Mus musculus Fgfr3 – Fibroblast growth factor receptor 3

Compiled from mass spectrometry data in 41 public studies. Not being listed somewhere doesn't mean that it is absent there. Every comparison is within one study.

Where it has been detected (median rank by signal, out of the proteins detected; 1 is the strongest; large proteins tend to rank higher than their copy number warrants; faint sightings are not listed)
cerebrospinal fluid; #550 of 1800 (5 studies, 430 to 730)
astrocytes; #1300 of 6200 (1 study)
Pfa1 cells; #1200 of 4100 (1 study)
hippocampus; #3500 of 6700 (7 studies, 3300 to 4700)
striatum; #4000 of 8300 (2 studies, 2100 to 5800)
cerebellum; #3800 of 6300 (2 studies, 3700 to 4000)
cerebral cortex; #4100 of 7000 (5 studies, 3700 to 5800)
prefrontal cortex; #4200 of 6400 (1 study)
spinal cord stem cell cultures; #4900 of 7700 (1 study)
lung; #5400 of 9400 (2 studies, 5300 to 5600)
embryo head; #5000 of 7400 (1 study)
brain; #5000 of 7500 (7 studies, 2900 to 5100)
kidney glomerulus; #5800 of 8800 (1 study)
thalamus; #5900 of 8800 (1 study)

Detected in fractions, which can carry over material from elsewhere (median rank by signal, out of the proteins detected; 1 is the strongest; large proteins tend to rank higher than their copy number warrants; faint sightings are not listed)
striatum, synaptosomes; #1700 of 7800 (1 study)

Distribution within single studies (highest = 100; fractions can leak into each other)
fractions of neural stem cells: nucleus 100, whole 60, cytosol 34

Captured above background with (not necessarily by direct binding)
anti-CHD1 pull-downs of crosslinked chromatin from mouse prostate adenocarcinoma epithelial cells vs anti-IgG pull-downs of crosslinked chromatin from mouse prostate adenocarcinoma epithelial cells | CHD1 antibody pull-down vs IgG control pull-down | quantified only in CHD1 RIME (n=2)
streptavidin pull-downs of APEX2-biotinylated proteins from the substantia nigra pars compacta of adult mice with Anxa1-Cre-targeted dopamine neurons | Anxa1-Cre APEX2 pull-down vs Cre-negative control, Lrrk2 G2019S vehicle | quantified only in G2019S vehicle (n=3)

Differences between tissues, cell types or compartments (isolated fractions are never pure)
mouse neural stem cells | nucleus vs whole cell input | 1.6-fold higher (n=4)
mouse neural stem cells | nucleus vs cytosol | 2.8-fold higher (n=4)

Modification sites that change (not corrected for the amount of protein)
S402 phosphorylation (Q61851): ULK1/ULK2 double knockout mouse embryonic fibroblasts | HBSS starvation (1 h) vs fed DMEM, in ULK1-re-expressing cells | 2.4-fold lower (n=5)
S438 phosphorylation (Q61851): hippocampus of adult male C57BL/6N mice | pilocarpine-induced status epilepticus vs mock treatment, both 4 h after, diazepam given to both | 1.7-fold lower (n=4)
S438 phosphorylation (Q61851): hippocampus of adult male C57BL/6N mice | pilocarpine-induced status epilepticus vs mock treatment, both 24 h after, diazepam given to both | 1.7-fold lower (n=4)
Y641 phosphotyrosine (Q61851): mouse NMuMG mammary epithelial cells stably expressing the indicated construct | Fgfr2 lacking exon 18 vs full-length Fgfr2 | 3.2-fold lower (n=3)
Y642 phosphotyrosine (Q61851): mouse NMuMG mammary epithelial cells stably expressing the indicated construct | Fgfr2 lacking exon 18 vs full-length Fgfr2 | 4.7-fold lower (n=3)